Homo sapiens CLDN11 Claudin-11 [O75508]

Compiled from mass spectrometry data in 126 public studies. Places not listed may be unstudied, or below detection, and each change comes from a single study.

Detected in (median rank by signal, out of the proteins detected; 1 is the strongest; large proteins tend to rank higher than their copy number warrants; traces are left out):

- brainstem — rank 12 of 4000 (1 study)
- entorhinal cortex — rank 50 of 4800 (1 study)
- CA1 region of hippocampus — rank 61 of 5300 (1 study)
- perirhinal cortex — rank 87 of 4900 (1 study)
- white matter — rank 110 of 2600 (5 studies, 34 to 2900)
- substantia nigra — rank 330 of 5000 (2 studies, 320 to 340)
- cerebral cortex — rank 340 of 5500 (5 studies, 120 to 840)
- high-grade glioma — rank 340 of 4600 (1 study)
- cerebellum — rank 360 of 3700 (5 studies, 42 to 1800)
- hippocampus — rank 450 of 4100 (4 studies, 66 to 960)
- brain — rank 530 of 4700 (5 studies, 340 to 2100)
- valve interstitial cells — rank 750 of 7600 (1 study)
- prefrontal cortex — rank 640 of 5000 (2 studies, 590 to 700)
- parietal cortex — rank 550 of 3700 (1 study)
- temporal lobe — rank 630 of 3800 (1 study)
- 143B cells — rank 730 of 4500 (1 study)
- temporal cortex — rank 760 of 4800 (2 studies, 260 to 1300)
- occipital cortex — rank 680 of 3800 (1 study)
- tumor pericytes — rank 840 of 5600 (1 study)
- olfactory bulb — rank 680 of 3000 (2 studies, 25 to 1300)
- cholangiocytes — rank 1100 of 7500 (1 study)
- A431 cells — rank 1300 of 7900 (1 study)
- cytotrophoblast progenitor cells — rank 780 of 2900 (1 study)
- KGN cells — rank 990 of 4100 (1 study)
- olfactory mucosa — rank 900 of 3300 (1 study)
- frontal cortex — rank 1200 of 3700 (5 studies, 410 to 2200)
- motor cortex — rank 1100 of 3000 (1 study)
- meninges — rank 1100 of 2400 (1 study)
- meibomian gland carcinoma cells — rank 1300 of 3800 (1 study)
- sensorimotor cortex — rank 1300 of 3200 (1 study)
- HPNE cells — rank 1600 of 4900 (1 study)
- skin fibroblasts — rank 1800 of 5000 (4 studies, 1400 to 2400)
- 1BR3-hTERT cells — rank 2300 of 7400 (1 study)
- medulla oblongata — rank 1400 of 2900 (1 study)
- dermal fibroblasts — rank 2000 of 5800 (5 studies, 670 to 3900)
- HUVEC — rank 2600 of 7900 (2 studies, 1200 to 4000)
- premotor cortex — rank 1800 of 3700 (1 study)
- hepatic stellate cells — rank 2500 of 6400 (1 study)
- lung microvascular endothelial cells — rank 2200 of 4600 (1 study)
- MIA PaCa-2 cells — rank 2600 of 6100 (5 studies, 1500 to 4900)
- fibroblasts — rank 2300 of 4700 (3 studies, 1400 to 2900)
- kidney organoids — rank 2300 of 4200 (1 study)
- foreskin fibroblasts — rank 3100 of 7200 (1 study)
- liver sinusoidal endothelial cells — rank 3000 of 6800 (1 study)
- dermal lymphatic endothelial cells — rank 2500 of 4600 (1 study)
- cultured adipocytes — rank 2900 of 6000 (1 study)
- TIG-3 cells — rank 3100 of 6700 (1 study)
- blood outgrowth endothelial cells — rank 3600 of 8300 (1 study)
- Tig120 fibroblasts — rank 2300 of 3500 (1 study)
- SW620 cells — rank 3200 of 6500 (1 study)
- Purkinje cells — rank 2400 of 3400 (1 study)
- testis — rank 3100 of 5700 (1 study)
- LX-2 cells — rank 3600 of 7300 (2 studies, 3400 to 3700)
- SW480 cells — rank 4000 of 8500 (1 study)
- kidney tubular epithelial cells — rank 4100 of 9200 (1 study)
- astrocytes — rank 3200 of 5600 (1 study)
- brain endothelial cells — rank 4100 of 8500 (1 study)
- lung — rank 4200 of 8800 (1 study)
- astrocytes (Homo sapiens with Human immunodeficiency virus 1 with Severe acute respiratory syndrome coronavirus 2) — rank 3300 of 5600 (1 study)
- astrocytes (Homo sapiens with Severe acute respiratory syndrome coronavirus 2) — rank 3400 of 5600 (1 study)
- umbilical vein endothelial cells — rank 3500 of 5900 (2 studies, 3300 to 3700)
- liver endothelial cells — rank 4300 of 8400 (1 study)
- Capan-2 cells — rank 3400 of 4900 (1 study)
- bone marrow mesenchymal stem cells — rank 4300 of 7100 (1 study)
- cardiac endothelial cells — rank 4800 of 8400 (1 study)
- osteosarcoma cells — rank 4400 of 7100 (1 study)
- endothelial colony forming cells — rank 4800 of 8300 (1 study)
- SU.86.86 cells — rank 4800 of 7900 (1 study)
- lung endothelial cells — rank 5000 of 8500 (1 study)
- kidney endothelial cells — rank 5000 of 8500 (1 study)
- osteoblasts — rank 4800 of 7100 (1 study)
- COR-L24 cells — rank 5400 of 8500 (1 study)
- PC-3 cells — rank 5700 of 9000 (1 study)
- NCI-H1975 cells — rank 5400 of 7900 (1 study)

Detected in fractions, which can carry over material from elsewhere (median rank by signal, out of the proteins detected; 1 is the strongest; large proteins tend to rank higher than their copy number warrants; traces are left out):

- spinal cord, synaptoneurosomes — rank 36 of 5500 (1 study)
- hippocampus, extracellular matrix — rank 25 of 500 (1 study)
- subventricular zone, extracellular matrix — rank 41 of 700 (1 study)
- prefrontal cortex, extracellular matrix — rank 29 of 350 (1 study)
- cerebellum, extracellular matrix — rank 34 of 390 (1 study)
- parietal cortex, extracellular matrix — rank 52 of 590 (1 study)
- cerebral cortex, synaptoneurosomes — rank 200 of 5400 (1 study)
- brain white matter, myelin — rank 220 of 4600 (1 study)
- MRC-5 cells, extracellular vesicles — rank 140 of 830 (1 study)
- frontal cortex, extracellular matrix — rank 150 of 900 (1 study)
- cerebral cortex, sarkosyl-insoluble fraction — rank 240 of 1800 (1 study)
- middle frontal gyrus, membranes — rank 240 of 1700 (1 study)
- breast fibroblasts, extracellular vesicles — rank 210 of 1100 (1 study)
- hippocampus, RIPA buffer extract — rank 450 of 4200 (1 study)
- ASC52telo cells, extracellular vesicles — rank 500 of 3700 (1 study)
- angular gyrus, Sarkosyl-soluble fraction — rank 580 of 4000 (1 study)
- cerebral cortex, microvessels — rank 790 of 6100 (1 study)
- dermal fibroblasts, extracellular matrix — rank 400 of 1400 (1 study)
- vascular smooth muscle cells, extracellular vesicles — rank 700 of 3900 (1 study)
- frontal cortex, aggregate-depleted supernatant — rank 450 of 1500 (1 study)
- angular gyrus, sarkosyl-insoluble fraction — rank 920 of 4000 (1 study)
- fibroblasts, mitochondria-enriched membranes — rank 810 of 3100 (1 study)

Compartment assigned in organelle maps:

- plasma membrane — HFFF2 cells, SGBS preadipocytes
- cytoplasm (UniProt gives cell junction and tight junction) — MRC-5 cells

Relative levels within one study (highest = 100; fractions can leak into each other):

- HBMEC/ciB cells plasma membrane 100, HBMEC/ciB cells crude membranes 60, hCMEC/D3 cells plasma membrane 55, hCMEC/D3 cells crude membranes 33
- hepatic stellate cells 100, liver sinusoidal endothelial cells 66
- foreskin fibroblasts 100, induced pluripotent stem cells 14, embryoid bodies 13
- A431 cells 100, NCI-H1975 cells 6

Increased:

- day 34 vs day 22 of differentiation [kidney organoids differentiated from human induced pluripotent stem cells]: 2-fold (n=3)
- A-83-01 vs no inhibitor, both with TGFb [human LX2 hepatic stellate cells]: 1.8-fold (n=3)
- JPH203 plus MK-2206 vs JPH203 alone [human MIA PaCa-2 pancreatic cancer cells]: 1.3-fold (n=3)
- 48 h after enzymatic dissociation vs undissociated monolayer [human induced pluripotent stem cell-derived retinal pigment epithelium monolayers]: 1.7-fold (n=3)
- 10 µM TCBPA vs DMSO (8 days) [in vitro differentiated human SGBS adipocytes]: 2.3-fold (n=4)

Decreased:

- osteogenic induction for 14 days vs growth medium (day 0), mock control cells [human ASC/TERT1 adipose-derived mesenchymal stem cells carrying an empty vector]: 2.2-fold (n=3)
- osteogenic induction for 14 days vs growth medium (day 0), control shRNA cells [human ASC/TERT1 adipose-derived mesenchymal stem cells carrying a control shRNA vector]: 4.9-fold (n=3)
- development group (neonates and infants) vs children and adults [brain microvessels isolated from post-mortem human cortex]: 15-fold (n=10)
- doxycycline-induced anti-PRSS35 shRNA vs anti-PRSS35 shRNA without doxycycline (DMSO) [extracellular matrix purified from cultured human dermal fibroblasts with inducible shRNA, treated with sorbitol]: 2.2-fold (n=3)
- Torin2 (24 h) vs DMSO [human HMC3 microglial cells]: 2.2-fold (n=3)
- Inflachromene (5 days) vs untreated [proliferative early-passage human IMR90 lung fibroblasts]: 2.6-fold (n=3)
- DMAG-17 (3 days) vs untreated [proliferative early-passage human IMR90 lung fibroblasts]: 1.8-fold (n=3)
- hydrogen peroxide (2 h, lysed 24 h later) vs untreated [proliferative early-passage human IMR90 lung fibroblasts]: 2.1-fold (n=3)
- iPSC 201B7 vs parental dermal fibroblasts [human induced pluripotent stem cells 201B7 vs human dermal fibroblasts HDF1388 in culture]: quantified only in Fibroblasts (n=3)
- pro-fibrotic conditions (no bFGF, higher seeding density) vs control (bFGF) [decellularized extracellular matrix deposited by iPSC-derived cardiac fibroblasts]: 6.5-fold (n=3)
- erdafitinib-resistant vs parental [human JMSU1 bladder cancer cells]: 3.7-fold (n=3)
- 50 µM forskolin (24 h) vs ethanol solvent control [human KGN granulosa tumor cells]: 1.8-fold (n=3)
- TGF-β for 48 h (samples labelled tgfb_1ug) vs untreated [primary human kidney proximal tubular epithelial cells (hTECs) expanded in culture]: 1.9-fold (n=3)
- TGF-β for 48 h (samples labelled tgfb_2ug) vs untreated [primary human kidney proximal tubular epithelial cells (hTECs) expanded in culture]: 1.8-fold (n=3)
- TGFb vs serum-free medium alone [human LX2 hepatic stellate cells]: 2.5-fold (n=3)
- TGF-β1 vs untreated [human LX-2 hepatic stellate cell line lysates]: 3.2-fold (n=6)
- TGF-β1 vs untreated [conditioned medium of human LX-2 hepatic stellate cell line]: 2.2-fold (n=4)
- formalin-fixed paraffin-embedded vs fresh frozen preservation [WHO grade I meningioma tumour tissue from patients]: 1.9-fold (n=8)
- compound T (48 h) vs DMSO [human NCI-H660 cells]: quantified only in H660 DMSO (n=3)
- sotorasib (5 days) vs DMSO [human pancreatic ductal adenocarcinoma cells]: 2-fold (n=3)
- compound T (48 h) vs DMSO [human PC3 cells]: 3.9-fold (n=3)
- laminar shear stress vs static [human umbilical vein endothelial cells (HUVEC) cultured under flow or static conditions]: 3.2-fold (n=4)
- laminar vs oscillatory shear stress [human umbilical vein endothelial cells (HUVEC) cultured under flow or static conditions]: 1.7-fold (n=4)
- MS chronic inactive lesion vs control white matter [laser-microdissected formalin-fixed post-mortem human brain tissue]: 63-fold (n=3)
- MS chronic inactive lesion vs MS periplaque white matter [laser-microdissected formalin-fixed post-mortem human brain tissue]: 47-fold (n=3)
- aging vs control [human WI-38 fibroblast cells]: 2.6-fold

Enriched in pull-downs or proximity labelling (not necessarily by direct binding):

- claudin 11 pull-down vs GFP alone [anti-GFP pull-downs from MDCK-C7 cells expressing tagged human claudins or GFP]: quantified only in Claudin 11 (n=4)

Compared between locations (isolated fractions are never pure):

- density fraction 8 vs fraction 1 [extracellular vesicles isolated by density gradient from postmortem brain tissue of individuals with Alzheimer's disease]: 2.7-fold lower (n=5)
- isolated cerebral vessels vs bulk cortical tissue [cortical brain tissue of healthy adult humans]: 14-fold lower (n=4)
- cultured fibroblasts vs cultured keratinocytes [Homo sapiens]: quantified only in fibroblasts (n=5)
- fibroblasts vs iPSCs [Homo sapiens]: 6-fold higher (n=3)
- plasma membrane vs crude membrane in HBMEC/ciB cells [Homo sapiens HBMEC/ciB cells]: 1.6-fold higher (n=3)
- HBMEC/ciB vs hCMEC/D3 plasma membrane [Homo sapiens plasma membrane]: 1.8-fold higher (n=3)
- plasma membrane vs crude membrane in hCMEC/D3 cells [Homo sapiens hCMEC/D3 cells]: 1.6-fold higher (n=3)
- hepatic stellate cells vs hepatocytes [Homo sapiens]: quantified only in Stellate cells (n=3)
- white matter vs cortex in control brain [laser-microdissected formalin-fixed post-mortem human brain tissue]: 11-fold higher (n=3)

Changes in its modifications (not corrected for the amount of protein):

- S196 phosphorylation (O75508): cisplatin for 24 h vs untreated, V5-CT45 cells [human OVCAR5 ovarian cancer cells]: 5.3-fold lower (n=4)
- S198 phosphorylation (O75508): RICTOR shRNA vs scrambled shRNA, both not irradiated [human ACHN kidney cancer cells with RICTOR shRNA vs human ACHN kidney cancer cells with scrambled shRNA]: 5.6-fold lower (n=4)
- S198 phosphorylation (O75508): erdafitinib-resistant vs parental [human JMSU1 bladder cancer cells]: 4.9-fold lower (n=3)
- S198 phosphorylation (O75508): MRTX1257 (24 h) vs DMSO [human MIA PaCa-2 pancreatic cancer cells]: 2.2-fold lower (n=4)
- S198 phosphorylation (O75508): DYRK1B-SFB overexpression (doxycycline, 36 h) vs DYRK1B control line [human RPE1 epithelial cells]: 1.6-fold higher (n=2)
- S198 phosphorylation (O75508): differentiated adipocytes (solvent) vs preadipocytes [differentiated human SGBS adipocytes at day 12 vs human SGBS preadipocytes]: quantified only in preadipocytes (n=4)
- S198 phosphorylation (O75508): MRTX1257 (24 h) vs DMSO [human SW837 colorectal cancer cells]: 1.4-fold lower (n=4)
- S198 phosphorylation (O75508): MRTX1257 (72 h) vs DMSO [human SW837 colorectal cancer cells]: 1.8-fold lower (n=4)
- S198 phosphorylation (O75508): hypoxia and glucose deprivation vs normoxia and glucose-replete [human T24 bladder cancer cells]: 2.4-fold lower (n=3)